== Polar small molecules in human cerebrospinal fluid from healthy adult volunteers (positive-ion reversed-phase LC-MS) ==

Cerebrospinal fluid was collected from healthy adult volunteers who served as controls in a deep-phenotyping study of post-infectious myalgic encephalomyelitis/chronic fatigue syndrome. Small molecules were extracted with methanol and measured on a commercial untargeted platform. This method uses reversed-phase chromatography with positive electrospray and favours hydrophilic compounds such as amino acids, carnitines and modified nucleosides.

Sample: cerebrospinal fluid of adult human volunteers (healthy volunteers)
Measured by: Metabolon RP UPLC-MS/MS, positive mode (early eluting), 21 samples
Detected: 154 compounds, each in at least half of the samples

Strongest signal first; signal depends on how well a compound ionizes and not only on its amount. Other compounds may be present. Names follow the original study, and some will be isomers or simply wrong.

Glutamine; Creatinine; Arginine; Urea; Lysine; Leucine; Phenylalanine; Threonine; Histidine; Valine; Alanine; Isoleucine; Choline; Serine; Betaine; Carnitine; Ascorbic acid; Tyrosine; Asparagine; 2-Piperidinone; Stachydrine; Ornithine; Citrulline; N6-Methyllysine; N-Acetylaspartylglutamic acid; CAR 2:0; gamma-Glutamylglutamine; Caffeine: detected in 17 of 21.
Proline; Theobromine: detected in 20 of 21; Hypoxanthine; N6,N6,N6-Trimethyllysine; Phosphocholine; Homocarnosine; N-Acetylglucosamine or N-Acetylgalactosamine; Uridine; ADMA or SDMA; Cysteinylglycine disulfide (tentative); Trimethylamine N-oxide; N,N-Dimethyl-Pro-Pro; N6,N6-Dimethyllysine: detected in 12 of 21; N,N,N-Trimethyl-alanylproline betaine; S-Methylcysteine sulfoxide; C-Glycosyltryptophan; Glycine; N-Acetylisoputreanine; Homoarginine; Tryptophan betaine; Succinylcarnitine; N-Acetylglutamine; N-Acetyl-3-methylhistidine (tentative); 5-Aminovaleric acid betaine; 7-Methylguanine; Fructosyllysine; beta-Alanine: detected in 20 of 21; N-Acetylasparagine.
Glycerol 3-phosphate; Trigonelline; 1-Pyrroline-5-carboxylic acid; Cysteinylglycine disulfide; N-Acetylputrescine; 3-Hydroxystachydrine (tentative); Glutamic acid; Dihydrothymine; 5'-Methylthioadenosine; Dimethylglycine; Phosphate; Dimethyl sulfone; 1-Methyladenosine; Hydroxytrimethyllysine (tentative); 1-Methyl-5-imidazoleacetic acid; Pipecolic acid; Ergothioneine; 4-Hydroxybutyric acid; CAR 3:0; CAR 4:0; Nicotinamide riboside; N1-Acetylspermidine or N8-Acetylspermidine; 1-Ribosylimidazoleacetic acid (tentative); Pyridoxal; N1,N8-Diacetylspermidine (tentative); N-Acetylarginine; Adenine; N-Methylproline.
Deoxycarnitine; Cysteine; Argininosuccinic acid; gamma-Glutamylthreonine; 3-Ureidopropionic acid; Succinylglutamine; Pro-Hyp-Pro; Methylsuccinoylcarnitine; CAR 5:0;DC: detected in 20 of 21; Carboxyethyl-GABA; 3-Hydroxyisovalerylcarnitine; N2,N2-Dimethylguanosine; Cysteinylglycine; N6-Carbamoylthreonyladenosine; 2'-O-Methylcytidine; Guanosine; Kynurenine; gamma-Glutamylvaline; Aspartic acid; 3-Methylglutarylcarnitine; Argininic acid (tentative): detected in 18 of 21; 3-Amino-2-piperidone; Glutamic acid 5-methyl ester: detected in 20 of 21; gamma-Glutamyllysine; 1-Methylnicotinamide; 5-Methylthioribose (tentative); 5-Methylcytidine; Acetoacetic acid.
1-Methylinosine; 2-Oxoarginine (tentative): detected in 20 of 21; Spermidine; 7-Methylxanthine: detected in 17 of 21; Glycerophosphoethanolamine; Picolinic acid; 5-(Galactosylhydroxy)lysine; Methionine sulfone; Hydroxyasparagine (tentative); Cyclo(leucyl-prolyl); Tiglylcarnitine: detected in 20 of 21; Betonicine: detected in 19 of 21; 1-Methyl-4-imidazoleacetic acid: detected in 17 of 21; 2-Aminoheptanoic acid: detected in 20 of 21; Homostachydrine (tentative); Indoleacetic acid: detected in 20 of 21; gamma-Glutamyltyrosine: detected in 20 of 21; Cysteine-glutathione disulfide: detected in 19 of 21; S-Allylcysteine: detected in 17 of 21; 3-Methoxytyrosine; Anthranilic acid: detected in 18 of 21; N-Acetylglucosaminylasparagine; CAR 5:0: detected in 14 of 21; gamma-Glutamylhistidine; Imidazolelactic acid; gamma-Glutamylmethionine; gamma-Glutamyl-epsilon-lysine; 1,3-Propanediol: detected in 19 of 21.
gamma-Glutamylisoleucine (tentative): detected in 20 of 21; 4-Guanidinobutanoic acid: detected in 16 of 21; Deoxycytidine: detected in 20 of 21; N-Acetylcarnosine: detected in 16 of 21; N2-Acetyl-N6-methyllysine: detected in 13 of 21; Cystathionine: detected in 16 of 21; CAR 3:0;DC: detected in 19 of 21; 3-Methylcytidine: detected in 16 of 21; Kynurenic acid: detected in 17 of 21; N6-Methyladenosine: detected in 19 of 21; gamma-Glutamylcitrulline (tentative): detected in 16 of 21; CAR 6:0;DC: detected in 15 of 21; Equol glucuronide: detected in 13 of 21; gamma-Glutamyl-2-aminobutyric acid: detected in 11 of 21.

Glutamine leads the list, followed by creatinine and free amino acids, which fits cerebrospinal fluid, where glutamine is the most concentrated amino acid. Caffeine, theobromine and stachydrine come from the diet and vary with what each volunteer ate or drank.